== Small molecules on human armpit skin without deodorant or antiperspirant ==

Volunteers who did not use deodorant or antiperspirant had each armpit wiped with a cotton ball, and the collected material was extracted and analysed by two-dimensional gas chromatography–mass spectrometry after chemical derivatization. The material is a mix of eccrine and apocrine sweat, sebum and skin surface components, which skin bacteria also metabolize and turn into odorous compounds.

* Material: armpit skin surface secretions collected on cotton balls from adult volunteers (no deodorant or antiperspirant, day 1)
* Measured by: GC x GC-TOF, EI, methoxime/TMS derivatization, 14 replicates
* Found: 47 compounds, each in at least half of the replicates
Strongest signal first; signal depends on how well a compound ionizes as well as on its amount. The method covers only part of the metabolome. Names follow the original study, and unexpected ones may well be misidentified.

* Lactic acid
* Glycerol
* Glycine
* Alanine
* Succinic acid
* Serine
* Pyroglutamic acid
* Oleic acid
* Valine
* Urea
* Heptadecanoic acid
* Proline
* Oxalic acid
* Leucine
* Isoleucine
* Benzoic acid
* Ornithine
* Threonine
* Arachidic acid
* Tyrosine
* Fructose
* Myristic acid
* Shikimic acid
* Glucose
* MG 14:0
* Octadecanol
* Histidine
* Pelargonic acid
* 3-Hydroxybutyric acid
* Lysine
* Enolpyruvate
* Phenylalanine
* Glutamine
* Pentadecanoic acid
* 2-Hydroxybutyric acid
* Citric acid
* Creatine
* Caprylic acid
* MG 16:0
* N-Acetylaspartic acid
* Uric acid
* Aspartic acid
* 4-Hydroxyproline
* 1,5-Anhydroglucitol
* MG 18:0
* Salicylic acid
* 2-Oxoglutaric acid

Lactic acid leads the list, in line with its role as a major component of eccrine sweat, followed by glycerol and free amino acids such as glycine, alanine and serine, which belong to the skin's natural moisturizing factor. Urea and pyroglutamic acid, other moisturizing factor components, are also prominent, along with free fatty acids like oleic acid that likely come from sebum.